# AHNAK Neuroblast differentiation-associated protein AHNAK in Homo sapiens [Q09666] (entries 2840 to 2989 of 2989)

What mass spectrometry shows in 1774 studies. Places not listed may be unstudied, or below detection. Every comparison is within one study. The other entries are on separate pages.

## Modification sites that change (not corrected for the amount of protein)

  T4430 phosphorylation (Q09666): human ACHN kidney cancer cells with RICTOR shRNA vs human ACHN kidney cancer cells with scrambled shRNA | RICTOR shRNA vs scrambled shRNA, both not irradiated | 8x higher (n=4)
  T4430 phosphorylation (Q09666): human cardiac myocytes (HCM) in culture | 10% serum (10 min) vs untreated | 12x higher (n=4)
  T4430 phosphorylation (Q09666): human HaCaT cells | 10% serum (10 min) vs untreated | 2.1x higher (n=4)
  T4430 phosphorylation (Q09666): human ML-1 cells | 10% serum (10 min) vs untreated | 54x higher (n=4)
  T4430 phosphorylation (Q09666): human PANC-1 pancreatic carcinoma cells | vvDD-IL2 vaccinia virus infection vs mock | 1.6x higher (n=4)
  T4430 phosphorylation (Q09666): human retinal pigment epithelial cells | USP7 inhibitor (4 h) vs untreated | 1.4x higher (n=2)
  T4430 phosphorylation (Q09666): human retinal pigment epithelial cells | okadaic acid vs untreated | 5.3x higher (n=3)
  T4430 phosphorylation (Q09666): human RPE-1 retinal pigment epithelial cells | DYRK1A(WT)-SFB overexpression vs parental | 1.6x lower (n=4)
  T4430 phosphorylation (Q09666): human RPE-1 retinal pigment epithelial cells | kinase-dead DYRK1A(K188R)-SFB vs wild-type DYRK1A-SFB overexpression | 1.4x higher (n=4)
  T4430 phosphorylation (Q09666): human skin-derived mast cells cultured from skin | SCF (8 min) vs untreated | 3.9x higher (n=3)
  T4430 phosphorylation (Q09666): human skin-derived mast cells cultured from skin | SCF (30 min) vs untreated | quantified only in SCF 30 min (n=3)
  T4430 phosphorylation (Q09666): human skin-derived mast cells cultured from foreskin tissue | SCF (8 min) vs untreated | quantified only in SCF 8 min (n=3)
  T4430 phosphorylation (Q09666): human skin-derived mast cells cultured from foreskin tissue | SCF (30 min) vs untreated | quantified only in SCF 30 min (n=3)
  T4564 phosphorylation (Q09666): human 5637 bladder cancer cells | hypoxia and glucose deprivation vs normoxia and glucose-replete | 4x higher (n=3)
  T4564 phosphorylation (Q09666): human BT-474 cells | 10% serum (10 min) vs untreated | 1.6x higher (n=4)
  T4564 phosphorylation (Q09666): human cardiac myocytes (HCM) in culture | 10% serum (10 min) vs untreated | 1.8x higher (n=4)
  T4564 phosphorylation (Q09666): human HCT116 cells | Salmonella infection (30 min) vs uninfected | 1.7x higher (n=3)
  T4564 phosphorylation (Q09666): human ML-1 cells | 10% serum (10 min) vs untreated | 2.6x higher (n=4)
  T4564 phosphorylation (Q09666): human PANC-1 pancreatic carcinoma cells | vvDD-IL2 vaccinia virus infection vs mock | 1.5x higher (n=4)
  T4564 phosphorylation (Q09666): human retinal pigment epithelial cells | okadaic acid vs untreated | 4.1x higher (n=3)
  T4564 phosphorylation (Q09666): human RPE1 epithelial cells | DYRK1B-SFB overexpression (doxycycline, 36 h) vs DYRK1B control line | 1.6x lower (n=2)
  T4564 phosphorylation (Q09666): human RPE-1 retinal pigment epithelial cells | DYRK1A(WT)-SFB overexpression vs parental | 1.5x lower (n=4)
  T4564 phosphorylation (Q09666): human RPE-1 retinal pigment epithelial cells | kinase-dead DYRK1A(K188R)-SFB vs wild-type DYRK1A-SFB overexpression | 1.6x higher (n=4)
  T4564 phosphorylation (Q09666): differentiated human SGBS adipocytes at day 12 | 2 µM rosiglitazone vs solvent control | 3.7x lower (n=4)
  T4564 phosphorylation (Q09666): differentiated human SGBS adipocytes at day 12 vs human SGBS preadipocytes | differentiated adipocytes (solvent) vs preadipocytes | 2.1x higher (n=4)
  T4564 phosphorylation (Q09666): human SW-480 colorectal adenocarcinoma cells | LB-100 (4 µM, 12 h) vs untreated | 2.4x higher (n=4)
  T4766 phosphorylation (Q09666): human 5637 bladder cancer cells | hypoxia and glucose deprivation vs normoxia and glucose-replete | 3.9x higher (n=3)
  T4766 phosphorylation (Q09666): human BT-474 cells | 10% serum (10 min) vs untreated | 2.7x higher (n=4)
  T4766 phosphorylation (Q09666): human cardiac myocytes (HCM) in culture | 10% serum (10 min) vs untreated | 2.5x higher (n=4)
  T4766 phosphorylation (Q09666): human DLD-1 cells | 10% serum (10 min) vs untreated | 1.9x higher (n=4)
  T4766 phosphorylation (Q09666): human HaCaT cells | 10% serum (10 min) vs untreated | 2.6x higher (n=4)
  T4766 phosphorylation (Q09666): human ML-1 cells | 10% serum (10 min) vs untreated | 2.1x higher (n=4)
  T4766 phosphorylation (Q09666): human PANC-1 pancreatic carcinoma cells | vvDD-IL2 vaccinia virus infection vs mock | 1.6x higher (n=4)
  T4766 phosphorylation (Q09666): human retinal pigment epithelial cells | USP7 inhibitor (2 h) vs untreated | 2.4x higher (n=3)
  T4766 phosphorylation (Q09666): human retinal pigment epithelial cells | USP7 inhibitor (4 h) vs untreated | 2.8x higher (n=2)
  T4766 phosphorylation (Q09666): human retinal pigment epithelial cells | okadaic acid vs untreated | 6.2x higher (n=3)
  T4766 phosphorylation (Q09666): differentiated human SGBS adipocytes at day 12 | 2 µM rosiglitazone vs solvent control | 2.6x lower (n=4)
  T4766 phosphorylation (Q09666): human SW-480 colorectal adenocarcinoma cells | LB-100 (4 µM, 12 h) vs untreated | 3x higher (n=4)
  T4766 phosphorylation (Q09666): human SW837 colorectal cancer cells | MRTX1257 (72 h) vs DMSO | 1.4x higher (n=4)
  T490 phosphorylation (Q09666): human cardiac myocytes (HCM) in culture | 10% serum (10 min) vs untreated | 2.5x lower (n=4)
  T490 phosphorylation (Q09666): human H1975 lung adenocarcinoma cells | osimertinib-resistant AZR4 vs sensitive parental, both treated with 50 nM osimertinib for 1 h | 1.7x higher (n=3)
  T490 phosphorylation (Q09666): human HaCaT cells | 10% serum (10 min) vs untreated | 2.5x lower (n=4)
  T490 phosphorylation (Q09666): human HCT116 cells | Salmonella infection (30 min) vs uninfected | 1.8x higher (n=3)
  T490 phosphorylation (Q09666): human HCT116 cells | Salmonella infection (2 h) vs uninfected | 2.4x higher (n=3)
  T490 phosphorylation (Q09666): human MCF7 breast cancer cells | tamoxifen-resistant (TAMR) vs parental, both serum-starved and unstimulated | 6.2x lower (n=3)
  T490 phosphorylation (Q09666): human MDA-MB-231 breast cancer cells | 500 nM HSND80 (4 h) vs DMSO | 1.5x lower (n=4)
  T490 phosphorylation (Q09666): human MIA PaCa-2 pancreatic cancer cells | MRTX1257 (24 h) vs DMSO | 1.5x lower (n=4)
  T490 phosphorylation (Q09666): human MM.1S multiple myeloma cells | 18 nM carfilzomib (24 h) vs DMSO | 11x higher (n=3)
  T490 phosphorylation (Q09666): human OVCAR5 ovarian cancer cells | cisplatin for 24 h vs untreated, V5-CT45 cells | 2.5x lower (n=4)
  T490 phosphorylation (Q09666): human PANC-1 pancreatic carcinoma cells | vvDD-IL2 vaccinia virus infection vs mock | 1.5x lower (n=4)
  T490 phosphorylation (Q09666): differentiated human SGBS adipocytes at day 12 | 2 µM rosiglitazone vs solvent control | 2x higher (n=4)
  T490 phosphorylation (Q09666): differentiated human SGBS adipocytes at day 12 vs human SGBS preadipocytes | differentiated adipocytes (solvent) vs preadipocytes | 6.7x lower (n=4)
  T490 phosphorylation (Q09666): human skin-derived mast cells cultured from skin | SCF (8 min) vs untreated | 1.7x lower (n=3)
  T490 phosphorylation (Q09666): human skin-derived mast cells cultured from foreskin tissue | SCF (8 min) vs untreated | 1.7x lower (n=3)
  T5009 phosphorylation (Q09666): human retinal pigment epithelial cells | okadaic acid vs untreated | 5.6x higher (n=3)
  T5184 phosphorylation (Q09666): human BT-474 cells | 10% serum (10 min) vs untreated | 85x higher (n=4)
  T5184 phosphorylation (Q09666): human cardiac myocytes (HCM) in culture | 10% serum (10 min) vs untreated | 3.4x higher (n=4)
  T5184 phosphorylation (Q09666): human DLD-1 cells | 10% serum (10 min) vs untreated | 11x higher (n=4)
  T5184 phosphorylation (Q09666): human HaCaT cells | 10% serum (10 min) vs untreated | 70x higher (n=4)
  T5364 phosphorylation (Q09666): human ML-1 cells | 10% serum (10 min) vs untreated | 25x lower (n=4)
  T5415 phosphorylation (Q09666): human A549 cells | HBSS starvation (1 h) vs fed DMEM | 2x lower (n=6)
  T545 phosphorylation (Q09666): human retinal pigment epithelial cells | USP7 inhibitor (2 h) vs untreated | 1.9x lower (n=3)
  T545 phosphorylation (Q09666): human retinal pigment epithelial cells | USP7 inhibitor (4 h) vs untreated | 2.1x lower (n=2)
  T545 phosphorylation (Q09666): human retinal pigment epithelial cells | okadaic acid vs untreated | 1.9x higher (n=3)
  T545 phosphorylation (Q09666): human RPE-1 retinal pigment epithelial cells | DYRK1A(WT)-SFB overexpression vs parental | 1.5x higher (n=4)
  T551 phosphorylation (Q09666): human HaCaT cells | 10% serum (10 min) vs untreated | 3.8x higher (n=4)
  T551 phosphorylation (Q09666): human PANC-1 pancreatic carcinoma cells | vvDD-IL2 vaccinia virus infection vs mock | 1.5x higher (n=4)
  T551 phosphorylation (Q09666): human retinal pigment epithelial cells | USP7 inhibitor (4 h) vs untreated | 1.6x higher (n=2)
  T551 phosphorylation (Q09666): human retinal pigment epithelial cells | okadaic acid vs untreated | 2.8x higher (n=3)
  T553 phosphorylation (Q09666): human BT-474 cells | 10% serum (10 min) vs untreated | 4.2x higher (n=4)
  T553 phosphorylation (Q09666): human PANC-1 pancreatic carcinoma cells | vvDD-IL2 vaccinia virus infection vs mock | 1.5x higher (n=4)
  T5729 phosphorylation (Q09666): human RPE1 epithelial cells | DYRK1B-SFB overexpression (doxycycline, 36 h) vs DYRK1B control line | 1.3x lower (n=2)
  T5729 phosphorylation (Q09666): differentiated human SGBS adipocytes at day 12 | 2 µM rosiglitazone vs solvent control | 5x lower (n=4)
  T5794 phosphorylation (Q09666): human cardiac myocytes (HCM) in culture | 10% serum (10 min) vs untreated | 2x higher (n=4)
  T5794 phosphorylation (Q09666): human DLD-1 cells | 10% serum (10 min) vs untreated | 2.4x higher (n=4)
  T5794 phosphorylation (Q09666): human NCI-H358 lung cancer cells | MRTX1257 (24 h) vs DMSO | 1.6x lower (n=4)
  T5794 phosphorylation (Q09666): human HaCaT cells | 10% serum (10 min) vs untreated | 150x higher (n=4)
  T5794 phosphorylation (Q09666): human HCT116 cells | Salmonella infection (30 min) vs uninfected | 1.7x higher (n=3)
  T5794 phosphorylation (Q09666): human OVCAR5 ovarian cancer cells | cisplatin for 24 h vs untreated, V5 control cells | 3.9x higher (n=4)
  T5794 phosphorylation (Q09666): human retinal pigment epithelial cells | USP7 inhibitor (2 h) vs untreated | 2.6x higher (n=3)
  T5794 phosphorylation (Q09666): human retinal pigment epithelial cells | USP7 inhibitor (4 h) vs untreated | 2.7x higher (n=2)
  T5794 phosphorylation (Q09666): human retinal pigment epithelial cells | okadaic acid vs untreated | 3.2x higher (n=3)
  T5794 phosphorylation (Q09666): differentiated human SGBS adipocytes at day 12 | 2 µM rosiglitazone vs solvent control | 2.2x lower (n=4)
  T5794 phosphorylation (Q09666): human SW-480 colorectal adenocarcinoma cells | LB-100 (4 µM, 12 h) vs untreated | 1.7x higher (n=4)
  T5794 phosphorylation (Q09666): human T24 bladder cancer cells | hypoxia and glucose deprivation vs normoxia and glucose-replete | 3.5x higher (n=3)
  T5794 phosphorylation (Q09666): CMAS knockout THP-1 macrophages stimulated with LPS | lipid-tethered Siglec-9 glycopolypeptide vs vehicle, both with LPS for 5 min | 1.8x higher (n=3)
  T5796 phosphorylation (Q09666): differentiated human SGBS adipocytes at day 12 | 2 µM rosiglitazone vs solvent control | 2.2x lower (n=4)
  T5798 phosphorylation (Q09666): differentiated human SGBS adipocytes at day 12 | 2 µM rosiglitazone vs solvent control | 6.1x lower (n=4)
  T5824 phosphorylation (Q09666): human HaCaT cells | 10% serum (10 min) vs untreated | 1.6x higher (n=4)
  T5824 phosphorylation (Q09666): human HCT116 cells | Salmonella infection for 2 h vs 30 min | 1.7x higher (n=3)
  T5824 phosphorylation (Q09666): human ML-1 cells | 10% serum (10 min) vs untreated | 1.6x lower (n=4)
  T5824 phosphorylation (Q09666): human pancreatic ductal adenocarcinoma cells | copanlisib plus subasumstat (24 h) vs vehicle control (24 h) | 2.4x higher (n=3)
  T5824 phosphorylation (Q09666): human RPE1 epithelial cells | DYRK1B-SFB overexpression (doxycycline, 36 h) vs DYRK1B control line | 2.3x higher (n=2)
  T5824 phosphorylation (Q09666): human RPE-1 retinal pigment epithelial cells | DYRK1A(WT)-SFB overexpression vs parental | 1.6x lower (n=4)
  T5824 phosphorylation (Q09666): human RPE-1 retinal pigment epithelial cells | kinase-dead DYRK1A(K188R)-SFB vs wild-type DYRK1A-SFB overexpression | 1.8x higher (n=4)
  T5824 phosphorylation (Q09666): differentiated human SGBS adipocytes at day 12 | 2 µM rosiglitazone vs solvent control | 5.1x higher (n=4)
  T5824 phosphorylation (Q09666): differentiated human SGBS adipocytes at day 12 vs human SGBS preadipocytes | differentiated adipocytes (solvent) vs preadipocytes | 12x lower (n=4)
  T5824 phosphorylation (Q09666): human skin-derived mast cells cultured from skin | SCF (8 min) vs untreated | 5.7x lower (n=3)
  T5839 phosphorylation (Q09666): differentiated human SGBS adipocytes at day 12 | 2 µM rosiglitazone vs solvent control | 2.5x lower (n=4)
  T5839 phosphorylation (Q09666): differentiated human SGBS adipocytes at day 12 vs human SGBS preadipocytes | differentiated adipocytes (solvent) vs preadipocytes | 1.8x higher (n=4)
  T5845 phosphorylation (Q09666): differentiated human SGBS adipocytes at day 12 | 2 µM rosiglitazone vs solvent control | 4.9x lower (n=4)
  T5845 phosphorylation (Q09666): differentiated human SGBS adipocytes at day 12 vs human SGBS preadipocytes | differentiated adipocytes (solvent) vs preadipocytes | 3.2x higher (n=4)
  T590 phosphorylation (Q09666): human HaCaT cells | 10% serum (10 min) vs untreated | 3.9x higher (n=4)
  T590 phosphorylation (Q09666): human retinal pigment epithelial cells | okadaic acid vs untreated | 4.7x higher (n=3)
  T635 phosphorylation (Q09666): human BT-474 cells | 10% serum (10 min) vs untreated | 6.2x lower (n=4)
  T638 phosphorylation (Q09666): human A549 cells | HBSS starvation (1 h) vs fed DMEM | 2.7x lower (n=6)
  T638 phosphorylation (Q09666): human SW-480 colorectal adenocarcinoma cells | LB-100 (4 µM, 12 h) vs untreated | 1.7x higher (n=4)
  T651 phosphorylation (Q09666): human cardiac myocytes (HCM) in culture | 10% serum (10 min) vs untreated | 1.7x lower (n=4)
  T651 phosphorylation (Q09666): human HaCaT cells | 10% serum (10 min) vs untreated | 3.2x higher (n=4)
  T651 phosphorylation (Q09666): human PANC-1 pancreatic carcinoma cells | vvDD-IL2 vaccinia virus infection vs mock | 1.5x lower (n=4)
  T99 phosphorylation (Q09666): human HaCaT cells | 10% serum (10 min) vs untreated | 5.7x higher (n=4)
  T99 phosphorylation (Q09666): differentiated human SGBS adipocytes at day 12 | 2 µM rosiglitazone vs solvent control | 3.8x lower (n=4)
  T99 phosphorylation (Q09666): differentiated human SGBS adipocytes at day 12 vs human SGBS preadipocytes | differentiated adipocytes (solvent) vs preadipocytes | 36x higher (n=4)
  Y1469 phosphorylation (Q09666): human H1975 lung adenocarcinoma cells | osimertinib-resistant AZR4 vs sensitive parental, both DMSO-treated | 1.8x lower (n=3)
  Y1469 phosphorylation (Q09666): human JMSU1 bladder cancer cells | erdafitinib-resistant vs parental | 13x higher (n=3)
  Y1469 phosphorylation (Q09666): human K562 chronic myeloid leukemia cells and their imatinib-resistant derivative ImR | imatinib-resistant ImR vs parental K562, both drug-free | 1.8x lower (n=4)
  Y1469 phosphorylation (Q09666): human K562 chronic myeloid leukemia cells and their imatinib-resistant derivative ImR | imatinib vs untreated in K562 | 2.5x lower (n=4)
  Y1469 phosphorylation (Q09666): human pancreatic ductal adenocarcinoma cells | copanlisib plus subasumstat (24 h) vs vehicle control (24 h) | 2.4x lower (n=3)
  Y1469 phosphotyrosine (Q09666): human TMD8 lymphoma cells expressing BTK | BTK L528W vs wild-type BTK, both DMSO-treated | 1.5x lower (n=2)
  Y1469 phosphotyrosine (Q09666): human TMD8 lymphoma cells expressing BTK | pirtobrutinib vs DMSO in wild-type BTK cells | 1.7x higher (n=2)
  Y1469 phosphotyrosine (Q09666): human TMD8 lymphoma cells expressing BTK | pirtobrutinib vs DMSO in BTK L528W cells | 1.4x higher (n=3)
  Y1469 tyrosine phosphorylation (Q09666): human TMD8 B-cell lymphoma cells | CSK inhibitor (15 min) vs DMSO | 1.8x lower (n=3)
  Y1469 tyrosine phosphorylation (Q09666): human TMD8 B-cell lymphoma cells | CSK inhibitor (120 min) vs DMSO | 2x lower (n=3)
  Y5836 phosphorylation (Q09666): human pancreatic ductal adenocarcinoma cells | copanlisib plus subasumstat (24 h) vs vehicle control (24 h) | 2x lower (n=3)
  Y5836 phosphotyrosine (Q09666): human TMD8 lymphoma cells expressing BTK | BTK L528W vs wild-type BTK, both DMSO-treated | 1.9x lower (n=2)
  Y61 phosphorylation (Q09666): human BT-474 cells | 10% serum (10 min) vs untreated | 2.2x lower (n=4)
  Y715 phosphorylation (Q09666): human BT-474 cells | 10% serum (10 min) vs untreated | 1.8x lower (n=4)
  Y715 phosphorylation (Q09666): human JMSU1 bladder cancer cells | erdafitinib-resistant vs parental | 18x higher (n=3)
  Y715 phosphorylation (Q09666): human K562 chronic myeloid leukemia cells and their imatinib-resistant derivative ImR | imatinib-resistant ImR vs parental K562, both drug-free | 2x lower (n=4)
  Y715 phosphorylation (Q09666): human K562 chronic myeloid leukemia cells and their imatinib-resistant derivative ImR | imatinib vs untreated in K562 | 3.7x lower (n=4)
  Y715 phosphorylation (Q09666): human pancreatic ductal adenocarcinoma cells | copanlisib plus subasumstat (24 h) vs vehicle control (24 h) | 2.1x lower (n=3)
  Y715 phosphorylation (Q09666): human SW620 colorectal carcinoma cells | regorafenib, selumetinib, vemurafenib and GDC-0994 combination vs vehicle | 2.7x lower (n=2)
  Y715 phosphotyrosine (Q09666): human TMD8 lymphoma cells expressing BTK | BTK L528W vs wild-type BTK, both DMSO-treated | 1.7x lower (n=2)
  Y715 phosphotyrosine (Q09666): human TMD8 lymphoma cells expressing BTK | pirtobrutinib vs DMSO in wild-type BTK cells | 1.6x higher (n=2)
  Y715 phosphotyrosine (Q09666): human TMD8 lymphoma cells expressing BTK | pirtobrutinib vs DMSO in BTK L528W cells | 1.3x higher (n=3)
  Y715 tyrosine phosphorylation (Q09666): human TMD8 B-cell lymphoma cells | CSK inhibitor (120 min) vs DMSO | 3x lower (n=3)
  Y836 phosphorylation (Q09666): human JMSU1 bladder cancer cells | erdafitinib-resistant vs parental | 7.6x higher (n=3)
  Y836 phosphorylation (Q09666): human K562 chronic myeloid leukemia cells and their imatinib-resistant derivative ImR | imatinib vs untreated in K562 | 2.4x lower (n=4)
  Y836 phosphorylation (Q09666): human pancreatic ductal adenocarcinoma cells | copanlisib plus subasumstat (24 h) vs vehicle control (24 h) | 2x lower (n=3)
  Y836 phosphotyrosine (Q09666): human TMD8 lymphoma cells expressing BTK | BTK L528W vs wild-type BTK, both DMSO-treated | 1.9x lower (n=2)
  Y836 phosphotyrosine (Q09666): human TMD8 lymphoma cells expressing BTK | pirtobrutinib vs DMSO in wild-type BTK cells | 1.4x higher (n=2)
  Y836 phosphotyrosine (Q09666): human TMD8 lymphoma cells expressing BTK | pirtobrutinib vs DMSO in BTK L528W cells | 1.3x higher (n=3)
  Y964 phosphorylation (Q09666): human H1975 lung adenocarcinoma cells | osimertinib-resistant AZR3 vs sensitive parental, both DMSO-treated | 1.6x lower (n=3)
  Y964 phosphorylation (Q09666): human K562 chronic myeloid leukemia cells and their imatinib-resistant derivative ImR | imatinib vs untreated in K562 | 2.3x lower (n=4)
  Y964 phosphorylation (Q09666): human pancreatic ductal adenocarcinoma cells | copanlisib plus subasumstat (24 h) vs vehicle control (24 h) | 1.7x lower (n=3)
  Y964 phosphotyrosine (Q09666): human TMD8 lymphoma cells expressing BTK | BTK L528W vs wild-type BTK, both DMSO-treated | 1.7x lower (n=2)
  Y964 phosphotyrosine (Q09666): human TMD8 lymphoma cells expressing BTK | pirtobrutinib vs DMSO in wild-type BTK cells | 1.7x higher (n=2)
  Y964 phosphotyrosine (Q09666): human TMD8 lymphoma cells expressing BTK | pirtobrutinib vs DMSO in BTK L528W cells | 1.4x higher (n=3)
  Y964 tyrosine phosphorylation (Q09666): human TMD8 B-cell lymphoma cells expressing analog-sensitive CSK-T266G | 3-IB-PP1 (120 min) vs DMSO | 1.8x lower (n=2)
  Y964 tyrosine phosphorylation (Q09666): human TMD8 B-cell lymphoma cells | CSK inhibitor (120 min) vs DMSO | 6.4x lower (n=3)